# PIP2 36:4

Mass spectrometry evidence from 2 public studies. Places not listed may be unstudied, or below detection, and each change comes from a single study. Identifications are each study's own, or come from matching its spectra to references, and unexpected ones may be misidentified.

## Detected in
  A549-ACE2 cells (Homo sapiens) | 1 study
  cerebral cortex (Mus musculus) | 1 study
  embryonic brain hemisphere (Mus musculus) | 1 study

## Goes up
  E13.5 vs E12.5, Mboat7 heterozygous [embryonic brain cortex of C57BL/6N mice]: 3.7-fold (n=3)